Proteome of human iPSC-derived spinal cord neural precursor cells and neurons (1 to 376 of 8278)

Human induced pluripotent stem cells were patterned with retinoic acid and purmorphamine into spinal cord neural precursors. Some were then driven out of the cell cycle with the gamma-secretase inhibitor Compound E to become neurons. Cultures at both stages were treated with siRNA against the RNA-binding protein IMP1 (IGF2BP1) or a non-targeting control. This list pools all of these samples.

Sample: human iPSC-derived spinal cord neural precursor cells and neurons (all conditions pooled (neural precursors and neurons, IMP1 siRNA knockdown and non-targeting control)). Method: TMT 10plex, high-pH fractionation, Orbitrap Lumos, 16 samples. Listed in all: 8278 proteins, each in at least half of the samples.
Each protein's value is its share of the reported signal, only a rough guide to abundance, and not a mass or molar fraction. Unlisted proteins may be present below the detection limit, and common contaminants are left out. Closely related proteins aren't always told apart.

1. DYNC1H1 (Cytoplasmic dynein 1 heavy chain 1): 5000 ppm
2. MAP1B (Microtubule-associated protein 1B): 4600 ppm
3. PRKDC (DNA-dependent protein kinase catalytic subunit): 3700 ppm
4. VIM (Vimentin): 3600 ppm
5. SPTAN1 (Spectrin alpha chain, non-erythrocytic 1): 3200 ppm
6. MYH10 (Myosin-10): 2600 ppm
7. MACF1 (Microtubule-actin cross-linking factor 1, isoforms 1/2/3/4/5): 2400 ppm
8. FLNA (Filamin-A): 2300 ppm
9. MAP2 (Microtubule-associated protein 2): 2200 ppm
10. NES (Nestin): 2200 ppm
11. HSPD1 (60 kDa heat shock protein, mitochondrial): 2200 ppm
12. NCAM1 (Neural cell adhesion molecule 1): 2200 ppm
13. GAPDH (Glyceraldehyde-3-phosphate dehydrogenase): 2100 ppm
14. PLEC (Plectin): 2000 ppm
15. H4C1 (Histone H4): 1900 ppm
16. NCL (Nucleolin): 1900 ppm
17. HSPA5 (Endoplasmic reticulum chaperone BiP): 1900 ppm
18. HNRNPU (Heterogeneous nuclear ribonucleoprotein U): 1900 ppm
19. SYNE2 (Nesprin-2): 1900 ppm
20. BASP1 (Brain acid soluble protein 1): 1800 ppm
21. SPTBN1 (Spectrin beta chain, non-erythrocytic 1): 1700 ppm
22. HNRNPM (Heterogeneous nuclear ribonucleoprotein M): 1700 ppm
23. HSP90B1 (Endoplasmin): 1700 ppm
24. NUMA1 (Nuclear mitotic apparatus protein 1): 1700 ppm
25. FASN (Fatty acid synthase): 1700 ppm
26. DHX9 (ATP-dependent RNA helicase A): 1600 ppm
27. HSPA8 (Heat shock cognate 71 kDa protein): 1600 ppm
28. LMNB1 (Lamin-B1): 1600 ppm
29. PKM (Pyruvate kinase PKM): 1600 ppm
30. MATR3 (Matrin-3): 1600 ppm
31. EEF2 (Elongation factor 2): 1600 ppm
32. CLTC (Clathrin heavy chain 1): 1500 ppm
33. TOP2B (DNA topoisomerase 2-beta): 1500 ppm
34. DST (Dystonin): 1500 ppm
35. CANX (Calnexin): 1500 ppm
36. PARP1 (Poly [ADP-ribose] polymerase 1): 1500 ppm
37. RTN4 (Reticulon-4): 1500 ppm
38. CRABP1 (Cellular retinoic acid-binding protein 1): 1500 ppm
39. UBA1 (Ubiquitin-like modifier-activating enzyme 1): 1500 ppm
40. CKB (Creatine kinase B-type): 1500 ppm
41. H1-5 (Histone H1.5): 1500 ppm
42. ENO1 (Alpha-enolase): 1500 ppm
43. HNRNPK (Heterogeneous nuclear ribonucleoprotein K): 1400 ppm
44. KTN1 (Kinectin): 1400 ppm
45. HNRNPA2B1 (Heterogeneous nuclear ribonucleoproteins A2/B1): 1400 ppm
46. TP53BP1 (TP53-binding protein 1): 1400 ppm
47. SNRNP200 (U5 small nuclear ribonucleoprotein 200 kDa helicase): 1400 ppm
48. MYH9 (Myosin-9): 1400 ppm
49. CALR (Calreticulin): 1400 ppm
50. HSPA4 (Heat shock 70 kDa protein 4): 1400 ppm
51. GAP43 (Neuromodulin): 1400 ppm
52. TPR (Nucleoprotein TPR): 1300 ppm
53. P4HB (Protein disulfide-isomerase): 1300 ppm
54. CKAP5 (Cytoskeleton-associated protein 5): 1300 ppm
55. HYOU1 (Hypoxia up-regulated protein 1): 1300 ppm
56. VCP (Transitional endoplasmic reticulum ATPase): 1300 ppm
57. MARCKS (Myristoylated alanine-rich C-kinase substrate): 1300 ppm
58. PRPF8 (Pre-mRNA-processing-splicing factor 8): 1300 ppm
59. HUWE1 (E3 ubiquitin-protein ligase HUWE1): 1300 ppm
60. XRCC6 (X-ray repair cross-complementing protein 6): 1300 ppm
61. HSPA9 (Stress-70 protein, mitochondrial): 1300 ppm
62. HNRNPC (Heterogeneous nuclear ribonucleoproteins C1/C2): 1200 ppm
63. PDIA3 (Protein disulfide-isomerase A3): 1200 ppm
64. INA (Alpha-internexin): 1200 ppm
65. ATP5F1A (ATP synthase F(1) complex subunit alpha, mitochondrial): 1200 ppm
66. NEFM (Neurofilament medium polypeptide): 1200 ppm
67. HSP90AA1 (Heat shock protein HSP 90-alpha): 1200 ppm
68. ANK2 (Ankyrin-2): 1200 ppm
69. LRP1 (Prolow-density lipoprotein receptor-related protein 1): 1200 ppm
70. STIP1 (Stress-induced-phosphoprotein 1): 1100 ppm
71. CCT8 (T-complex protein 1 subunit theta): 1100 ppm
72. XRCC5 (X-ray repair cross-complementing protein 5): 1100 ppm
73. HNRNPL (Heterogeneous nuclear ribonucleoprotein L): 1100 ppm
74. TPI1 (Triosephosphate isomerase): 1100 ppm
75. CFL1 (Cofilin-1): 1100 ppm
76. YWHAE (14-3-3 protein epsilon): 1100 ppm
77. LRPPRC (Leucine-rich PPR motif-containing protein, mitochondrial): 1100 ppm
78. FSCN1 (Fascin): 1100 ppm
79. PDIA4 (Protein disulfide-isomerase A4): 1100 ppm
80. UBR4 (E3 ubiquitin-protein ligase UBR4): 1100 ppm
81. AKAP9 (A-kinase anchor protein 9): 1100 ppm
82. PGK1 (Phosphoglycerate kinase 1): 1100 ppm
83. ILF3 (Interleukin enhancer-binding factor 3): 1100 ppm
84. SMC1A (Structural maintenance of chromosomes protein 1A): 1000 ppm
85. ANK3 (Ankyrin-3): 1000 ppm
86. MAP4 (Microtubule-associated protein 4): 1000 ppm
87. SFPQ (Splicing factor, proline- and glutamine-rich): 1000 ppm
88. SPTBN2 (Spectrin beta chain, non-erythrocytic 2): 1000 ppm
89. PSIP1 (PC4 and SFRS1-interacting protein): 990 ppm
90. SACS (Sacsin): 990 ppm
91. CHD4 (Chromodomain-helicase-DNA-binding protein 4): 980 ppm
92. DPYSL2 (Dihydropyrimidinase-related protein 2): 970 ppm
93. AHNAK (Neuroblast differentiation-associated protein AHNAK): 970 ppm, detected in 15 of 16
94. NPM1 (Nucleophosmin): 960 ppm
95. TRIM28 (Transcription intermediary factor 1-beta): 960 ppm
96. CCT5 (T-complex protein 1 subunit epsilon): 960 ppm
97. AKAP12 (A-kinase anchor protein 12): 950 ppm
98. RANBP2 (E3 SUMO-protein ligase RanBP2): 940 ppm
99. GCN1 (Stalled ribosome sensor GCN1): 930 ppm
100. IDH1 (Isocitrate dehydrogenase [NADP] cytoplasmic): 920 ppm
101. DPYSL3 (Dihydropyrimidinase-related protein 3): 920 ppm
102. SF3B1 (Splicing factor 3B subunit 1): 920 ppm
103. GOLGB1 (Golgin subfamily B member 1): 920 ppm
104. CKAP4 (Cytoskeleton-associated protein 4): 920 ppm
105. VDAC1 (Non-selective voltage-gated ion channel VDAC1): 910 ppm
106. DBN1 (Drebrin): 910 ppm
107. TOP1 (DNA topoisomerase 1): 910 ppm
108. LDHB (L-lactate dehydrogenase B chain): 910 ppm
109. HSP90AB1 (Heat shock protein HSP 90-beta): 910 ppm
110. YWHAZ (14-3-3 protein zeta/delta): 900 ppm
111. CCT3 (T-complex protein 1 subunit gamma): 890 ppm
112. KIF5C (Kinesin heavy chain isoform 5C): 890 ppm
113. KHSRP (Far upstream element-binding protein 2): 890 ppm
114. ACTB (Actin, cytoplasmic 1): 890 ppm, detected in 8 of 16
115. GTF2I (General transcription factor II-I): 880 ppm
116. KIF5B (Kinesin-1 heavy chain): 880 ppm
117. CAND1 (Cullin-associated NEDD8-dissociated protein 1): 880 ppm
118. GANAB (Neutral alpha-glucosidase AB): 880 ppm
119. HNRNPUL2 (Heterogeneous nuclear ribonucleoprotein U-like protein 2): 880 ppm
120. HMGB1 (High mobility group protein B1): 860 ppm
121. PSAP (Prosaposin): 860 ppm
122. ACLY (ATP-citrate synthase): 860 ppm
123. HP1BP3 (Heterochromatin protein 1-binding protein 3): 860 ppm
124. MACROH2A2 (Core histone macro-H2A.2): 860 ppm
125. SUPT16H (FACT complex subunit SPT16): 860 ppm
126. CCT4 (T-complex protein 1 subunit delta): 860 ppm
127. CRMP1 (Dihydropyrimidinase-related protein 1): 840 ppm
128. ADAR (Double-stranded RNA-specific adenosine deaminase): 830 ppm
129. MYO5A (Unconventional myosin-Va): 830 ppm
130. DPYSL5 (Dihydropyrimidinase-related protein 5): 820 ppm
131. ATP2A2 (Sarcoplasmic/endoplasmic reticulum calcium ATPase 2): 820 ppm
132. DCTN1 (Dynactin subunit 1): 820 ppm
133. IMMT (MICOS complex subunit MIC60): 820 ppm
134. NONO (Non-POU domain-containing octamer-binding protein): 820 ppm
135. PPIB (Peptidyl-prolyl cis-trans isomerase B): 810 ppm
136. PSMD2 (26S proteasome non-ATPase regulatory subunit 2): 810 ppm
137. ATP5F1B (ATP synthase F(1) complex subunit beta, mitochondrial): 800 ppm
138. TCOF1 (Treacle protein): 800 ppm
139. CCT7 (T-complex protein 1 subunit eta): 790 ppm
140. UGGT1 (UDP-glucose:glycoprotein glucosyltransferase 1): 790 ppm
141. RRBP1 (Ribosome-binding protein 1): 790 ppm
142. CEP170 (Centrosomal protein of 170 kDa): 780 ppm
143. EEA1 (Early endosome antigen 1): 780 ppm
144. SMC3 (Structural maintenance of chromosomes protein 3): 780 ppm
145. EPRS1 (Bifunctional glutamate/proline--tRNA ligase): 780 ppm
146. KPNB1 (Importin subunit beta-1): 780 ppm
147. NASP (Nuclear autoantigenic sperm protein): 770 ppm
148. CALM3 (Calmodulin-3): 770 ppm
149. RPN1 (Dolichyl-diphosphooligosaccharide--protein glycosyltransferase subunit 1): 770 ppm
150. SF3B3 (Splicing factor 3B subunit 3): 770 ppm
151. SSB (Lupus La protein): 770 ppm
152. MDH2 (Malate dehydrogenase, mitochondrial): 760 ppm
153. TKT (Transketolase): 760 ppm
154. IDH2 (Isocitrate dehydrogenase [NADP], mitochondrial): 760 ppm
155. HNRNPA1 (Heterogeneous nuclear ribonucleoprotein A1): 760 ppm
156. VCL (Vinculin): 760 ppm
157. IGF2BP1 (Insulin-like growth factor 2 mRNA-binding protein 1): 750 ppm
158. HK1 (Hexokinase-1): 750 ppm
159. EIF4G2 (Eukaryotic translation initiation factor 4 gamma 2): 750 ppm
160. COPA (Coatomer subunit alpha): 750 ppm
161. ACIN1 (Apoptotic chromatin condensation inducer in the nucleus): 740 ppm
162. LMNB2 (Lamin-B2): 740 ppm
163. CSE1L (Exportin-2): 740 ppm
164. MYO18A (Unconventional myosin-XVIIIa): 740 ppm
165. POLR2A (DNA-directed RNA polymerase II subunit RPB1): 740 ppm
166. DDX17 (Probable ATP-dependent RNA helicase DDX17): 740 ppm
167. MAP1A (Microtubule-associated protein 1A): 730 ppm
168. SRSF1 (Serine/arginine-rich splicing factor 1): 730 ppm
169. HNRNPR (Heterogeneous nuclear ribonucleoprotein R): 730 ppm
170. MACROH2A1 (Core histone macro-H2A.1): 730 ppm
171. DDX1 (ATP-dependent RNA helicase DDX1): 720 ppm
172. SF3B2 (Splicing factor 3B subunit 2): 720 ppm
173. ATRX (Transcriptional regulator ATRX): 720 ppm
174. GOT2 (Aspartate aminotransferase, mitochondrial): 720 ppm
175. CCAR2 (Cell cycle and apoptosis regulator protein 2): 720 ppm
176. EPB41 (Protein 4.1): 710 ppm
177. AARS1 (Alanine--tRNA ligase, cytoplasmic): 710 ppm
178. EIF3A (Eukaryotic translation initiation factor 3 subunit A): 710 ppm
179. YLPM1 (YLP motif-containing protein 1): 710 ppm
180. CORO1C (Coronin-1C): 710 ppm
181. DPYSL4 (Dihydropyrimidinase-related protein 4): 710 ppm
182. PSMD1 (26S proteasome non-ATPase regulatory subunit 1): 710 ppm
183. THRAP3 (Thyroid hormone receptor-associated protein 3): 700 ppm
184. DDX5 (Probable ATP-dependent RNA helicase DDX5): 700 ppm
185. SMARCC2 (SWI/SNF complex subunit SMARCC2): 700 ppm
186. FLNC (Filamin-C): 700 ppm
187. CCT2 (T-complex protein 1 subunit beta): 700 ppm
188. BAZ1B (Tyrosine-protein kinase BAZ1B): 690 ppm
189. GLG1 (Golgi apparatus protein 1): 690 ppm
190. MYO1B (Unconventional myosin-Ib): 690 ppm
191. PGD (6-phosphogluconate dehydrogenase, decarboxylating): 690 ppm
192. CCT6A (T-complex protein 1 subunit zeta): 690 ppm
193. TCP1 (T-complex protein 1 subunit alpha): 690 ppm
194. ABAT (4-aminobutyrate aminotransferase, mitochondrial): 690 ppm
195. NPEPPS (Puromycin-sensitive aminopeptidase): 680 ppm
196. EEF1A1 (Elongation factor 1-alpha 1): 680 ppm
197. GPRIN1 (G protein-regulated inducer of neurite outgrowth 1): 680 ppm
198. SRRT (Serrate RNA effector molecule homolog): 680 ppm
199. SYNE1 (Nesprin-1): 680 ppm
200. ATP1A3 (Sodium/potassium-transporting ATPase subunit alpha-3): 680 ppm
201. MSN (Moesin): 670 ppm
202. SUGP2 (SURP and G-patch domain-containing protein 2): 670 ppm
203. SMARCA5 (SWI/SNF-related matrix-associated actin-dependent regulator of chromatin subfamily A member 5): 670 ppm
204. ZNF638 (Zinc finger protein 638): 660 ppm
205. ACO2 (Aconitate hydratase, mitochondrial): 660 ppm
206. NSF (Vesicle-fusing ATPase): 660 ppm
207. ILF2 (Interleukin enhancer-binding factor 2): 660 ppm
208. FUBP1 (Far upstream element-binding protein 1): 660 ppm
209. LARS1 (Leucine--tRNA ligase, cytoplasmic): 660 ppm
210. TLN1 (Talin-1): 660 ppm
211. HSPH1 (Heat shock protein 105 kDa): 660 ppm
212. IPO5 (Importin-5): 650 ppm
213. VDAC2 (Non-selective voltage-gated ion channel VDAC2): 650 ppm
214. NNT (NAD(P) transhydrogenase, mitochondrial): 650 ppm
215. MARCKSL1 (MARCKS-related protein): 650 ppm
216. ALDOA (Fructose-bisphosphate aldolase A): 650 ppm
217. EFTUD2 (116 kDa U5 small nuclear ribonucleoprotein component): 650 ppm
218. MTCL3 (Microtubule cross-linking factor 3): 640 ppm
219. CNOT1 (CCR4-NOT transcription complex subunit 1): 640 ppm
220. GPI (Glucose-6-phosphate isomerase): 640 ppm
221. LMNA (Prelamin-A/C): 640 ppm
222. FABP7 (Fatty acid-binding protein, brain): 640 ppm
223. MYEF2 (Myelin expression factor 2): 640 ppm
224. XPO1 (Exportin-1): 640 ppm
225. HNRNPH3 (Heterogeneous nuclear ribonucleoprotein H3): 640 ppm
226. RUFY3 (Protein RUFY3): 630 ppm
227. ACTN4 (Alpha-actinin-4): 630 ppm
228. PPIA (Peptidyl-prolyl cis-trans isomerase A): 630 ppm
229. COTL1 (Coactosin-like protein): 630 ppm
230. TRRAP (Transformation/transcription domain-associated protein): 630 ppm
231. UBTF (Nucleolar transcription factor 1): 620 ppm
232. EEF1G (Elongation factor 1-gamma): 620 ppm
233. SYNCRIP (Heterogeneous nuclear ribonucleoprotein Q): 610 ppm
234. HNRNPD (Heterogeneous nuclear ribonucleoprotein D0): 610 ppm
235. AFDN (Afadin): 610 ppm
236. PSMC3 (26S proteasome regulatory subunit 6A): 610 ppm
237. GDI1 (Rab GDP dissociation inhibitor alpha): 610 ppm
238. ACTG1 (Actin, cytoplasmic 2): 610 ppm, detected in 8 of 16
239. RACK1 (Small ribosomal subunit protein RACK1): 610 ppm
240. YWHAQ (14-3-3 protein theta): 610 ppm
241. HSPE1 (10 kDa heat shock protein, mitochondrial): 610 ppm
242. PRRC2C (Protein PRRC2C): 600 ppm
243. HCFC1 (Host cell factor 1): 600 ppm
244. DCX (Neuronal migration protein doublecortin): 600 ppm
245. FLNB (Filamin-B): 600 ppm
246. PDS5B (Sister chromatid cohesion protein PDS5 homolog B): 600 ppm
247. HECTD4 (Probable E3 ubiquitin-protein ligase HECTD4): 600 ppm
248. SRRM2 (Serine/arginine repetitive matrix protein 2): 600 ppm
249. DDX46 (Probable ATP-dependent RNA helicase DDX46): 600 ppm
250. RPS2 (Small ribosomal subunit protein uS5): 600 ppm
251. HADHA (Trifunctional enzyme subunit alpha, mitochondrial): 590 ppm
252. SMCHD1 (Structural maintenance of chromosomes flexible hinge domain-containing protein 1): 590 ppm
253. ALDH7A1 (Alpha-aminoadipic semialdehyde dehydrogenase): 590 ppm
254. ANXA6 (Annexin A6): 590 ppm
255. RPL4 (Large ribosomal subunit protein uL4): 590 ppm
256. HTATSF1 (17S U2 SnRNP complex component HTATSF1): 580 ppm
257. SF3A1 (Splicing factor 3A subunit 1): 580 ppm
258. SEPTIN7 (Septin-7): 580 ppm
259. KLC1 (Kinesin light chain 1): 580 ppm
260. HMGN2 (Non-histone chromosomal protein HMG-17): 580 ppm
261. EIF4G1 (Eukaryotic translation initiation factor 4 gamma 1): 580 ppm
262. OPA1 (Dynamin-like GTPase OPA1, mitochondrial): 580 ppm
263. RPS3 (Small ribosomal subunit protein uS3): 580 ppm
264. IGF2R (Cation-independent mannose-6-phosphate receptor): 580 ppm
265. H1-4 (Histone H1.4): 580 ppm
266. NUP93 (Nuclear pore complex protein Nup93): 580 ppm
267. LDHA (L-lactate dehydrogenase A chain): 570 ppm
268. TUFM (Elongation factor Tu, mitochondrial): 570 ppm
269. RPL3 (Large ribosomal subunit protein uL3): 570 ppm
270. CLASP2 (CLIP-associating protein 2): 570 ppm
271. NUP205 (Nuclear pore complex protein Nup205): 570 ppm
272. DDB1 (DNA damage-binding protein 1): 570 ppm
273. PSMC2 (26S proteasome regulatory subunit 7): 560 ppm
274. PDCD6IP (Programmed cell death 6-interacting protein): 560 ppm
275. COPB2 (Coatomer subunit beta'): 560 ppm
276. THSD7A (Thrombospondin type-1 domain-containing protein 7A): 560 ppm
277. TOMM70 (Mitochondrial import receptor subunit TOM70): 560 ppm
278. GSTP1 (Glutathione S-transferase P): 560 ppm
279. TPP2 (Tripeptidyl-peptidase 2): 560 ppm
280. IGF2BP3 (Insulin-like growth factor 2 mRNA-binding protein 3): 560 ppm
281. RBM25 (RNA-binding protein 25): 560 ppm
282. CBX5 (Chromobox protein homolog 5): 550 ppm
283. USP5 (Ubiquitin carboxyl-terminal hydrolase 5): 550 ppm
284. RAD50 (DNA repair protein RAD50): 550 ppm
285. NIPBL (Nipped-B-like protein): 550 ppm
286. NOLC1 (Nucleolar and coiled-body phosphoprotein 1): 550 ppm
287. HNRNPH1 (Heterogeneous nuclear ribonucleoprotein H): 550 ppm
288. RPS3A (Small ribosomal subunit protein eS1): 550 ppm
289. IARS1 (Isoleucine--tRNA ligase, cytoplasmic): 540 ppm
290. PPP2R1A (Serine/threonine-protein phosphatase 2A 65 kDa regulatory subunit A alpha isoform): 540 ppm
291. ITSN1 (Intersectin-1): 540 ppm
292. DHX15 (ATP-dependent RNA helicase DHX15): 540 ppm
293. SLC25A3 (Solute carrier family 25 member 3): 540 ppm
294. CTNND1 (Catenin delta-1): 540 ppm
295. RTCB (RNA-splicing ligase RtcB homolog): 540 ppm
296. TUBB (Tubulin beta chain): 540 ppm
297. USP7 (Ubiquitin carboxyl-terminal hydrolase 7): 540 ppm
298. PHB2 (Prohibitin-2): 540 ppm
299. MTHFD1 (C-1-tetrahydrofolate synthase, cytoplasmic): 540 ppm
300. HNRNPA3 (Heterogeneous nuclear ribonucleoprotein A3): 540 ppm
301. SERPINH1 (Serpin H1): 540 ppm
302. PNN (Pinin): 530 ppm
303. PRKCSH (Glucosidase 2 subunit beta): 530 ppm
304. SON (Protein SON): 530 ppm
305. PEBP1 (Phosphatidylethanolamine-binding protein 1): 530 ppm
306. PRDX2 (Peroxiredoxin-2): 530 ppm
307. PRPF6 (Pre-mRNA-processing factor 6): 530 ppm
308. TNKS1BP1 (182 kDa tankyrase-1-binding protein): 530 ppm
309. STXBP1 (Syntaxin-binding protein 1): 530 ppm
310. TUBB3 (Tubulin beta-3 chain): 530 ppm
311. PHGDH (D-3-phosphoglycerate dehydrogenase): 530 ppm
312. RPL6 (Large ribosomal subunit protein eL6): 530 ppm
313. SND1 (Staphylococcal nuclease domain-containing protein 1): 530 ppm
314. CDC42BPB (Serine/threonine-protein kinase MRCK beta): 530 ppm
315. GDI2 (Rab GDP dissociation inhibitor beta): 520 ppm
316. UCHL1 (Ubiquitin carboxyl-terminal hydrolase isozyme L1): 520 ppm
317. NCKAP1 (Nck-associated protein 1): 520 ppm
318. RPL7 (Large ribosomal subunit protein uL30): 520 ppm
319. WDR1 (WD repeat-containing protein 1): 520 ppm
320. BCLAF1 (Bcl-2-associated transcription factor 1): 520 ppm
321. PSMD3 (26S proteasome non-ATPase regulatory subunit 3): 520 ppm
322. CTNNA1 (Catenin alpha-1): 520 ppm
323. CSDE1 (Cold shock domain-containing protein E1): 520 ppm
324. OGA (Protein O-GlcNAcase): 520 ppm
325. VARS1 (Valine--tRNA ligase): 520 ppm
326. RSF1 (Remodeling and spacing factor 1): 510 ppm
327. SRSF3 (Serine/arginine-rich splicing factor 3): 510 ppm
328. HDGF (Hepatoma-derived growth factor): 510 ppm
329. AHCY (Adenosylhomocysteinase): 510 ppm
330. MYCBP2 (E3 ubiquitin-protein ligase MYCBP2): 510 ppm
331. GTF3C1 (General transcription factor 3C polypeptide 1): 510 ppm
332. DNM1L (Dynamin-1-like protein): 500 ppm
333. PDIA6 (Protein disulfide-isomerase A6): 500 ppm
334. SERBP1 (SERPINE1 mRNA-binding protein 1): 500 ppm
335. RCN2 (Reticulocalbin-2): 500 ppm
336. ARID1A (AT-rich interactive domain-containing protein 1A): 500 ppm
337. ANXA5 (Annexin A5): 500 ppm
338. PLXNB2 (Plexin-B2): 500 ppm
339. SEPTIN3 (Neuronal-specific septin-3): 500 ppm
340. RDX (Radixin): 500 ppm
341. PSMC1 (26S proteasome regulatory subunit 4): 500 ppm
342. NEFL (Neurofilament light polypeptide): 500 ppm
343. GART (Trifunctional purine biosynthetic protein adenosine-3): 500 ppm
344. SAFB (Scaffold attachment factor B1): 500 ppm
345. ZNF462 (Zinc finger protein 462): 500 ppm
346. H1-10 (Histone H1.10): 500 ppm
347. PAFAH1B1 (Platelet-activating factor acetylhydrolase IB subunit beta): 500 ppm
348. PYGB (Glycogen phosphorylase, brain form): 500 ppm
349. UPF1 (Regulator of nonsense transcripts 1): 490 ppm
350. MYO6 (Unconventional myosin-VI): 490 ppm
351. HDLBP (Vigilin): 490 ppm
352. ADNP (Activity-dependent neuroprotector homeobox protein): 490 ppm
353. NUDC (Nuclear migration protein nudC): 490 ppm
354. RALY (RNA-binding protein Raly): 490 ppm
355. APEX1 (DNA repair nuclease/redox regulator APEX1): 490 ppm
356. HMGCS1 (Hydroxymethylglutaryl-CoA synthase, cytoplasmic): 490 ppm
357. PFN1 (Profilin-1): 490 ppm
358. HNRNPDL (Heterogeneous nuclear ribonucleoprotein D-like): 490 ppm
359. L1CAM (Neural cell adhesion molecule L1): 490 ppm
360. PRPF40A (Pre-mRNA-processing factor 40 homolog A): 490 ppm
361. CTNNA2 (Catenin alpha-2): 490 ppm
362. DCTN2 (Dynactin subunit 2): 490 ppm
363. SCRIB (Protein scribble homolog): 480 ppm
364. EIF5B (Eukaryotic translation initiation factor 5B): 480 ppm
365. HSPA1B (Heat shock 70 kDa protein 1B): 480 ppm
366. TALDO1 (Transaldolase): 480 ppm
367. USP14 (Ubiquitin carboxyl-terminal hydrolase 14): 480 ppm
368. COPB1 (Coatomer subunit beta): 480 ppm
369. ZFR (Zinc finger RNA-binding protein): 480 ppm
370. CLASP1 (CLIP-associating protein 1): 480 ppm
371. RBM14 (RNA-binding protein 14): 480 ppm
372. RABEP1 (Rab GTPase-binding effector protein 1): 470 ppm
373. MIA3 (Transport and Golgi organization protein 1 homolog): 470 ppm
374. KIF21A (Kinesin-like protein KIF21A): 470 ppm
375. CLIP2 (CAP-Gly domain-containing linker protein 2): 470 ppm
376. USO1 (General vesicular transport factor p115): 470 ppm

Cytoskeletal and microtubule-associated proteins dominate the top, including dynein heavy chain, MAP1B, MAP2 and spectrins. Precursor markers nestin and vimentin rank high alongside the neuronal growth-cone proteins GAP43 and BASP1, which fits a mix of precursor and neuronal material. CRABP1 is also prominent, consistent with retinoic acid patterning. The samples derive from only a few iPSC lines, each measured at both stages and under both treatments, so they are not independent individuals.